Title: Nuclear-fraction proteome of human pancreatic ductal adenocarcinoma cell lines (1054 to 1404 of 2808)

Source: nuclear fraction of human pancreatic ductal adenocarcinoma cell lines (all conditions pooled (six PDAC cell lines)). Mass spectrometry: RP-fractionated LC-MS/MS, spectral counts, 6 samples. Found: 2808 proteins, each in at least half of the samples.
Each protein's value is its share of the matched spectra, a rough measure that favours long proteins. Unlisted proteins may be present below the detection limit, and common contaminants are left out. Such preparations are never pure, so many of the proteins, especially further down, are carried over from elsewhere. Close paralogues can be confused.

- ATP5MF [0.016%]
- BST2 [0.015%, detected in 4 of 6]
- THOC6 [0.015%]
- NDUFA12 [0.015%]
- MAD1L1 [0.015%]
- STAU1 [0.015%]
- LAMB3 [0.015%, detected in 4 of 6]
- STX12 [0.015%]
- PPP2R2A [0.015%, detected in 4 of 6]
- NME1 [0.015%]
- BCL2L13 [0.015%]
- GTF3C3 [0.015%, detected in 5 of 6]
- CAPG [0.015%]
- UBE4A [0.015%]
- ACIN1 [0.015%, detected in 5 of 6]
- VAT1 [0.015%]
- COPG2 [0.015%]
- PPP4R3A [0.015%]
- MRPL38 [0.015%, detected in 5 of 6]
- PSMD14 [0.015%]
- ZW10 [0.015%]
- DDX24 [0.015%, detected in 4 of 6]
- RPS18 [0.015%]
- HMGB1 [0.015%]
- PSMB4 [0.015%]
- MRE11 [0.015%]
- ETFB [0.015%]
- EXOC7 [0.015%]
- SNRPD3 [0.015%]
- CPD [0.015%, detected in 5 of 6]
- PTPN1 [0.015%]
- HDGF [0.015%, detected in 4 of 6]
- NDUFAB1 [0.015%]
- MBD2 [0.015%, detected in 5 of 6]
- IGF2BP2 [0.015%, detected in 5 of 6]
- SEL1L [0.015%]
- LARP7 [0.015%]
- GALNT3 [0.015%, detected in 5 of 6]
- XRCC1 [0.015%, detected in 5 of 6]
- DIAPH1 [0.015%, detected in 4 of 6]
- RFC2 [0.015%, detected in 5 of 6]
- SRP9 [0.015%]
- DHCR24 [0.015%]
- CLPTM1 [0.015%]
- GAR1 [0.015%]
- PCID2 [0.015%, detected in 5 of 6]
- SEC31A [0.015%, detected in 5 of 6]
- PPP2R5C [0.015%, detected in 5 of 6]
- FANCI [0.015%, detected in 5 of 6]
- SPCS3 [0.015%]
- CD2BP2 [0.015%, detected in 5 of 6]
- RPL23 [0.014%]
- CYC1 [0.014%, detected in 5 of 6]
- GMPS [0.014%]
- OGT [0.014%]
- TCOF1 [0.014%]
- PSMB1 [0.014%]
- MIS12 [0.014%]
- SAMHD1 [0.014%, detected in 4 of 6]
- EHD4 [0.014%]
- MCM5 [0.014%]
- CSRP1 [0.014%, detected in 5 of 6]
- HSPH1 [0.014%, detected in 5 of 6]
- MED24 [0.014%]
- LAP3 [0.014%, detected in 5 of 6]
- GOT2 [0.014%, detected in 4 of 6]
- PGAM5 [0.014%]
- NDUFA6 [0.014%]
- OAS2 [0.014%, detected in 4 of 6]
- CUL5 [0.014%]
- POLR1A [0.014%, detected in 5 of 6]
- PRPF31 [0.014%]
- RALB [0.014%, detected in 5 of 6]
- POLR2D [0.014%]
- RRP9 [0.014%, detected in 5 of 6]
- COA3 [0.014%]
- RBM17 [0.014%, detected in 5 of 6]
- GRWD1 [0.014%]
- THOC1 [0.014%, detected in 5 of 6]
- ACTR1A [0.014%]
- RAD23B [0.014%]
- JUND [0.014%]
- ARHGDIA [0.014%, detected in 5 of 6]
- AATF [0.014%]
- PQBP1 [0.014%, detected in 5 of 6]
- G3BP2 [0.014%]
- LTA4H [0.014%]
- SPTLC1 [0.014%]
- PSMD8 [0.014%, detected in 5 of 6]
- COX7A2L [0.014%]
- RPS6 [0.014%]
- STX3 [0.014%, detected in 5 of 6]
- BLVRB [0.014%, detected in 4 of 6]
- MELTF [0.014%, detected in 5 of 6]
- BCAM [0.014%, detected in 3 of 6]
- PSMA1 [0.014%, detected in 5 of 6]
- TIA1 [0.014%]
- GSTK1 [0.014%]
- STING1 [0.014%, detected in 4 of 6]
- UTP14A [0.014%]
- BRIX1 [0.014%, detected in 5 of 6]
- ABCB7 [0.014%]
- DDX56 [0.014%, detected in 4 of 6]
- COX5B [0.014%, detected in 4 of 6]
- CBR1 [0.014%, detected in 5 of 6]
- TM9SF4 [0.013%, detected in 5 of 6]
- TNC [0.013%, detected in 3 of 6]
- HK2 [0.013%, detected in 4 of 6]
- GSN [0.013%, detected in 5 of 6]
- LUC7L3 [0.013%, detected in 5 of 6]
- GTF2F2 [0.013%]
- PSMA7 [0.013%]
- FLOT2 [0.013%]
- TXNRD1 [0.013%]
- HIBADH [0.013%, detected in 5 of 6]
- INTS14 [0.013%, detected in 3 of 6]
- ALPP [0.013%, detected in 3 of 6]
- CHLSN [0.013%]
- MRPL10 [0.013%]
- SRPRA [0.013%]
- ARMC10 [0.013%]
- PRDX2 [0.013%, detected in 5 of 6]
- WTAP [0.013%]
- SEC22B [0.013%]
- HNRNPCL2 [0.013%]
- RPRD1B [0.013%]
- IKBIP [0.013%]
- AKAP1 [0.013%]
- NAP1L4 [0.013%]
- LRRC1 [0.013%, detected in 4 of 6]
- MYO1B [0.013%, detected in 5 of 6]
- NUCB1 [0.013%, detected in 5 of 6]
- NQO1 [0.013%, detected in 5 of 6]
- QSOX2 [0.013%]
- ATXN10 [0.013%, detected in 5 of 6]
- DR1 [0.013%]
- FN1 [0.013%, detected in 3 of 6]
- NDUFB6 [0.013%]
- IPO9 [0.013%, detected in 5 of 6]
- HNRNPLL [0.013%]
- NNT [0.013%, detected in 5 of 6]
- KDM1A [0.013%]
- RNPEP [0.013%]
- TOMM7 [0.013%, detected in 3 of 6]
- GLO1 [0.013%]
- MTHFD1L [0.013%]
- ARHGAP1 [0.013%, detected in 5 of 6]
- MUC1 [0.013%, detected in 5 of 6]
- EXOSC5 [0.013%]
- HDAC2 [0.013%, detected in 4 of 6]
- EPB41L2 [0.013%, detected in 4 of 6]
- MRPS18B [0.013%]
- ARPC1B [0.013%]
- CTDSPL2 [0.013%]
- RPL29 [0.013%]
- KIF5B [0.012%, detected in 5 of 6]
- TSFM [0.012%]
- SPINT1 [0.012%, detected in 5 of 6]
- TYMP [0.012%, detected in 5 of 6]
- INPP4B [0.012%, detected in 5 of 6]
- NIPBL [0.012%, detected in 5 of 6]
- ERBIN [0.012%]
- CLIC5 [0.012%, detected in 4 of 6]
- PDLIM7 [0.012%, detected in 5 of 6]
- SEPTIN6 [0.012%, detected in 4 of 6]
- HDLBP [0.012%]
- WDR3 [0.012%, detected in 5 of 6]
- DDX3X [0.012%]
- MRPS28 [0.012%]
- LRRFIP1 [0.012%, detected in 4 of 6]
- CLTA [0.012%]
- MT-ND4 [0.012%, detected in 5 of 6]
- MARCKS [0.012%, detected in 5 of 6]
- ST13 [0.012%]
- PARP9 [0.012%, detected in 5 of 6]
- LSM7 [0.012%]
- PEPD [0.012%, detected in 4 of 6]
- PSMB8 [0.012%, detected in 5 of 6]
- PYCR2 [0.012%, detected in 5 of 6]
- LMAN2L [0.012%, detected in 4 of 6]
- EIF3CL [0.012%]
- RPL30 [0.012%, detected in 5 of 6]
- NTPCR [0.012%]
- MFN1 [0.012%]
- ORC4 [0.012%]
- CUX2 [0.012%]
- PSMB10 [0.012%, detected in 5 of 6]
- PDCD6IP [0.012%]
- FKBP3 [0.012%, detected in 3 of 6]
- SUPV3L1 [0.012%, detected in 4 of 6]
- PVR [0.012%, detected in 5 of 6]
- RPL13 [0.012%, detected in 5 of 6]
- INTS15 [0.012%, detected in 5 of 6]
- MIF [0.012%]
- MAPRE1 [0.012%]
- MBD3 [0.012%]
- UACA [0.012%, detected in 4 of 6]
- PSMD7 [0.012%]
- NDUFA4 [0.012%]
- MRPL16 [0.012%]
- SLIRP [0.012%]
- ACTL6A [0.012%, detected in 5 of 6]
- PLAT [0.012%, detected in 3 of 6]
- USO1 [0.012%]
- TPD52L2 [0.012%, detected in 5 of 6]
- KRR1 [0.012%]
- ABCE1 [0.012%, detected in 5 of 6]
- PLCB3 [0.011%, detected in 5 of 6]
- SLC4A1AP [0.011%]
- HSBP1 [0.011%]
- EXOC6B [0.011%]
- COL17A1 [0.011%, detected in 5 of 6]
- PPAN [0.011%]
- APOL2 [0.011%]
- PRKAG1 [0.011%]
- PSMB2 [0.011%, detected in 5 of 6]
- FOXK1 [0.011%, detected in 5 of 6]
- UBA2 [0.011%]
- CKMT1A [0.011%, detected in 5 of 6]
- ATAD3B [0.011%, detected in 4 of 6]
- RBM3 [0.011%]
- ADGRE5 [0.011%]
- STX4 [0.011%, detected in 4 of 6]
- TCEA1 [0.011%]
- ANAPC7 [0.011%]
- NIP7 [0.011%, detected in 5 of 6]
- LIMS1 [0.011%]
- NDUFB5 [0.011%]
- DDX42 [0.011%]
- NCAPD3 [0.011%]
- UBE2L3 [0.011%]
- VAMP8 [0.011%, detected in 5 of 6]
- UHRF1 [0.011%, detected in 5 of 6]
- SCRIB [0.011%]
- GORASP2 [0.011%]
- CNNM3 [0.011%, detected in 5 of 6]
- PLRG1 [0.011%, detected in 5 of 6]
- EXOC2 [0.011%]
- PABPC4 [0.011%, detected in 5 of 6]
- EMG1 [0.011%, detected in 5 of 6]
- SMNDC1 [0.011%]
- RBM19 [0.011%]
- TMEM65 [0.011%, detected in 5 of 6]
- UNC13D [0.011%, detected in 4 of 6]
- SYPL1 [0.011%, detected in 5 of 6]
- REEP5 [0.011%, detected in 5 of 6]
- PPP2R5D [0.011%, detected in 5 of 6]
- SSR2 [0.011%, detected in 5 of 6]
- NUP62 [0.011%, detected in 5 of 6]
- DCTN2 [0.011%]
- MGAT4B [0.011%, detected in 5 of 6]
- UTP6 [0.011%]
- HEXA [0.011%, detected in 5 of 6]
- FIS1 [0.011%, detected in 5 of 6]
- EPHB2 [0.011%, detected in 4 of 6]
- DDX52 [0.011%, detected in 4 of 6]
- NAA25 [0.011%]
- CALU [0.011%, detected in 5 of 6]
- S100A13 [0.011%]
- GALNT4 [0.011%, detected in 3 of 6]
- PSME3 [0.011%]
- ATP13A1 [0.011%, detected in 5 of 6]
- DDX23 [0.011%, detected in 4 of 6]
- DIS3 [0.011%, detected in 5 of 6]
- GOLGA5 [0.011%]
- DNMT1 [0.011%, detected in 5 of 6]
- UFM1 [0.011%]
- PNN [0.011%]
- RETSAT [0.011%]
- RAB25 [0.011%, detected in 4 of 6]
- ARL6IP5 [0.011%, detected in 5 of 6]
- NMT1 [0.011%, detected in 5 of 6]
- CYB5R1 [0.011%]
- RPL35 [0.011%]
- RPL24 [0.011%]
- UQCRFS1P1 [0.011%, detected in 5 of 6]
- MRPL22 [0.011%]
- TBL2 [0.011%, detected in 4 of 6]
- ANP32E [0.011%]
- GOT1 [0.011%, detected in 5 of 6]
- SMCHD1 [0.01%]
- PSMC2 [0.01%]
- FARSA [0.01%]
- DDRGK1 [0.01%, detected in 5 of 6]
- AKR1C3 [0.01%, detected in 4 of 6]
- TPM4 [0.01%, detected in 4 of 6]
- SDAD1 [0.01%, detected in 3 of 6]
- STAT3 [0.01%, detected in 5 of 6]
- PURB [0.01%]
- NAPA [0.01%]
- MDC1 [0.01%]
- TMED7 [0.01%]
- ST14 [0.01%, detected in 4 of 6]
- PARVA [0.01%, detected in 5 of 6]
- ERAP1 [0.01%, detected in 4 of 6]
- GET4 [0.01%]
- MRPL11 [0.01%]
- PARL [0.01%]
- PDHX [0.01%]
- DTX3L [0.01%, detected in 5 of 6]
- PPIH [0.01%, detected in 5 of 6]
- ALG5 [0.01%]
- RAB35 [0.01%, detected in 5 of 6]
- MICOS13 [0.01%]
- EIF3H [0.01%]
- YLPM1 [0.01%, detected in 3 of 6]
- CD9 [0.01%, detected in 5 of 6]
- MNAT1 [0.01%, detected in 5 of 6]
- VMA21 [0.01%]
- MRPS5 [0.01%]
- AIP [0.01%, detected in 5 of 6]
- POLR2L [0.01%]
- HDGFL2 [0.01%, detected in 5 of 6]
- EXOSC3 [0.01%]
- CMAS [0.01%, detected in 5 of 6]
- NHP2 [0.01%, detected in 4 of 6]
- BET1 [0.01%]
- MPHOSPH6 [0.01%]
- SNRPA [0.01%, detected in 5 of 6]
- PSMD4 [0.01%]
- CD74 [0.01%, detected in 3 of 6]
- RPL17 [0.01%]
- NHERF1 [0.01%]
- GPS1 [0.01%, detected in 5 of 6]
- LAMA3 [0.01%, detected in 4 of 6]
- RHOT2 [0.01%]
- NRDC [0.0099%, detected in 5 of 6]
- TBC1D10A [0.0099%, detected in 5 of 6]
- EIF3J [0.0099%, detected in 5 of 6]
- TIMMDC1 [0.0099%, detected in 4 of 6]
- PPIF [0.0099%, detected in 3 of 6]
- RSF1 [0.0099%]
- CUL3 [0.0099%]
- MAP4 [0.0099%]
- MED23 [0.0099%]
- SBDS [0.0099%, detected in 5 of 6]
- CERS2 [0.0099%, detected in 4 of 6]
- SUGT1 [0.0099%]
- LMO7 [0.0099%, detected in 4 of 6]
- ATP6V1A [0.0098%, detected in 5 of 6]
- EIF5B [0.0098%]
- UTP18 [0.0098%, detected in 5 of 6]
- GOSR2 [0.0098%, detected in 5 of 6]
- PRMT5 [0.0098%, detected in 5 of 6]
- PROCR [0.0098%, detected in 5 of 6]
- BTAF1 [0.0098%]
- RPL14 [0.0097%, detected in 5 of 6]
- NSMCE1 [0.0097%, detected in 5 of 6]
- MYADM [0.0097%]
- OCLN [0.0097%, detected in 5 of 6]
- RPF2 [0.0097%, detected in 4 of 6]